# Rattus norvegicus Myo5b Unconventional myosin-Vb

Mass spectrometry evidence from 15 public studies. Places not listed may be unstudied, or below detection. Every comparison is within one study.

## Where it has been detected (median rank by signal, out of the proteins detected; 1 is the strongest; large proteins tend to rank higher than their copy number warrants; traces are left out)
* lateral septum — rank 980 of 3800 (1 study)
* kidney — rank 1800 of 6200 (4 studies, 720 to 2500)
* urine — rank 1300 of 1900 (1 study)
* cortical neurons — rank 2000 of 4700 (1 study)
* PC12 cells — rank 2000 of 3600 (1 study)
* kidney tubules — rank 2700 of 5900 (1 study)
* testis — rank 1900 of 2900 (1 study)
* lung — rank 2700 of 5100 (3 studies, 680 to 4100)
* glomerulus — rank 3000 of 6200 (1 study)
* brain — rank 3200 of 5500 (2 studies, 1600 to 4900)
* submandibular gland — rank 3200 of 4700 (1 study)
* hippocampus — rank 4200 of 7300 (2 studies, 3000 to 5400)
* neurointermediate lobe of pituitary — rank 4400 of 7800 (1 study)

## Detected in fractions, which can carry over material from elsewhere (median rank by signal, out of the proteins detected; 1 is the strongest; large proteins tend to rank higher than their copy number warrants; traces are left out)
* spermatids, manchette — rank 420 of 1700 (1 study)
* INS-1E cells, nucleus — rank 2700 of 9300 (1 study)

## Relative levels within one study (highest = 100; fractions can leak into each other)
* lung 100, kidney 32, brain 31, skeletal muscle 15, down to liver 7
* fractions of INS-1E cells: nucleus 100, cytoplasm 66, membranes 9, whole 8

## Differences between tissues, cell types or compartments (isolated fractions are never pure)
* Rattus norvegicus INS-1E cells | cytoplasm vs total lysate | 5.7× higher (n=3)
* Rattus norvegicus INS-1E cells | nucleus vs total lysate | 11× higher (n=3)
* Rattus norvegicus | kidney vs lung | 2.7× lower (n=8, technical repeats)
* Rattus norvegicus | liver vs brain | 4.2× lower (n=8, technical repeats)
* Rattus norvegicus | testis vs kidney | 2.1× lower (n=4)